== Ly86 Lymphocyte antigen 86, Mus musculus [O88188] ==

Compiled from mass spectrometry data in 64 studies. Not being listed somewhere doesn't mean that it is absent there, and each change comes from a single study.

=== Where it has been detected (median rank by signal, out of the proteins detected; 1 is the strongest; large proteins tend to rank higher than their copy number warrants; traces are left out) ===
urine [#82 of 500 (8 studies, middle half 69 to 93)]
cerebrospinal fluid [#220 of 1100 (7 studies, 130 to 560)]
cultured microglia [#940 of 7000 (1 study)]
ascites [#510 of 1500 (2 studies, 460 to 560)]
microglia [#1200 of 6100 (8 studies, middle half 820 to 1800)]
immortalized bone marrow-derived macrophages [#880 of 3200 (2 studies, 780 to 990)]
bronchoalveolar lavage fluid [#530 of 1100 (1 study)]
splenic red pulp macrophages [#1400 of 6400 (1 study)]
bone marrow-derived macrophages [#2000 of 6200 (8 studies, middle half 840 to 2400)]
blood plasma [#1300 of 2400 (1 study)]
MutuDC cells [#2300 of 6400 (1 study)]
peritoneal macrophages [#2400 of 6800 (1 study)]
spinal cord macrophages [#2700 of 8400 (1 study)]
preosteoclasts [#2400 of 5600 (1 study)]
gonadal white adipocytes [#3000 of 7600 (1 study)]
spleen [#3100 of 8200 (4 studies, 2200 to 5800)]
B cells [#2900 of 6800 (2 studies, 2800 to 3000)]
RAW264.7 cells [#2400 of 4000 (2 studies, 1500 to 3300)]
peritoneal exudate cells [#2600 of 4700 (1 study)]
immortalized macrophages [#3400 of 4900 (1 study)]
spleen B cells [#4100 of 5900 (2 studies, 3600 to 4500)]
BV-2 cells [#4700 of 7100 (2 studies, 4200 to 5300)]
CD4+ T cells [#4800 of 7100 (1 study)]

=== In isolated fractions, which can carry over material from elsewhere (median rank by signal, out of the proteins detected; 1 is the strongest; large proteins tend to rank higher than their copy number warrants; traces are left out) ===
bone marrow-derived macrophages, phagosomes [#290 of 2100 (1 study)]
bone marrow, membranes [#1100 of 8500 (1 study)]
RAW264.7 cells, phagosomes [#710 of 2800 (1 study)]
gonadal white adipocytes, culture medium [#1700 of 6900 (1 study)]

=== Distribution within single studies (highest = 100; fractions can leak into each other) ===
cultured microglia 100, microglia 33, BV-2 cells 1

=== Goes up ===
MYCi361 vs untreated, both activated [primary B cells from mouse lymph nodes]: 1.7-fold (n=3)
GATA-2 -77 enhancer mutant vs wild type [FACS-sorted blood progenitor cells from mice]: 1.8-fold (n=3)
Compound 27 Elovl1 inhibitor (5 days) vs vehicle [cytoplasmic fraction of bone marrow cells from INR leukemic mice co-cultured with bone marrow endothelial cells]: 2.2-fold (n=3)
APPPS1 transgenic vs non-transgenic [cerebrospinal fluid of old mice]: 2.5-fold (n=8)
A30P alpha-synuclein transgenic vs wild type, at 18 months of age [cerebrospinal fluid of mice]: 2.7-fold (n=6)
18 months vs 3 months of age, A30P transgenic [cerebrospinal fluid of mice]: 3.5-fold (n=6)
5xFAD (isotype IgG) vs wild type (PBS) [cerebrospinal fluid of adult female mice]: 8.4-fold (n=5)
lysolecithin lesion at 7 dpi vs no injection [corpus callosum of mice]: quantified only in 7 dpi (n=4)
lysolecithin lesion at 14 dpi vs no injection [corpus callosum of mice]: quantified only in 14 dpi (n=5)
CDAHFD vs regular chow [liver of mice]: 2.3-fold (n=6)
APP NL-G-F knock-in vs wild type, 12 months old [CD11b-positive microglia isolated from cerebrum of mice]: 1.9-fold (n=3)

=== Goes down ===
activated vs naive [primary B cells from mouse lymph nodes]: 4.3-fold (n=3)
LPS and IL-4 (24 h) vs naive [CD19+ B cells sorted from lymph nodes of adult C57BL/6 mice]: 1.7-fold (n=3)
TLR9 ligand added vs none, in wild-type B cells stimulated with anti-IgM and anti-CD40 [splenic CD23+ B cells from mice, purified and stimulated in vitro]: 1.8-fold (n=4)
TLR9 ligand added vs none, in Rock1 knockout B cells stimulated with anti-IgM and anti-CD40 [splenic CD23+ B cells from mice, purified and stimulated in vitro]: 1.7-fold (n=4)
anti-CD40 + IL-4 (40 h) vs naive [B cells purified from lymph nodes of adult C57BL/6 mice]: 1.8-fold (n=3)
anti-IgM + anti-CD40 + IL-4 (40 h) vs naive [B cells purified from lymph nodes of adult C57BL/6 mice]: 1.8-fold (n=3)
anti-IgM + IL-4 (40 h) vs naive [B cells purified from lymph nodes of adult C57BL/6 mice]: 1.5-fold (n=3)
LPS (10 ng/ml, 24 h) vs untreated [bone marrow-derived macrophages differentiated in vitro with M-CSF from C57BL/6J mice]: 1.5-fold (n=4)
pexidartinib (PLX3397) microglia depletion vs untreated control [cerebrospinal fluid of 3-month-old C57BL/6J mice]: 24-fold (n=9)
medium from Atg7 knockout adipocytes vs medium from wild type adipocytes, both on high-fat diet [medium conditioned for 24 h by gonadal white adipose tissue adipocytes from high-fat-diet-fed mice]: 2.1-fold (n=4)
CCDC134 knockout vs control sgRen [Hoxb8-immortalized myeloid progenitors from C57BL/6 mice differentiated into macrophages in culture]: 12-fold (n=4)
LPS (24 h) vs untreated, in MARCKS knockout cells [immortalized mouse macrophages with CRISPR MARCKS knockout]: 1.7-fold (n=3)
Coxiella burnetii infection vs uninfected [extracellular vesicles from J774 mouse macrophage cultures]: 1.7-fold
CpG vs mock [MutuDC dendritic cell line from mouse]: 2-fold (n=3)
cold (5 °C) vs thermoneutral (30 °C), 3 weeks [subcutaneous white adipose tissue of male C57BL/6J mice]: 1.5-fold (n=5)
2 weeks of hormone pellet vs before treatment [urine of mice]: 6.3-fold (n=8)

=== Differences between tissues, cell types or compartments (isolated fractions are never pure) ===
pDC vs cDC1 [Mus musculus]: 2.6-fold higher (n=4)
pDC vs cDC2 [Mus musculus]: 3.3-fold higher (n=4)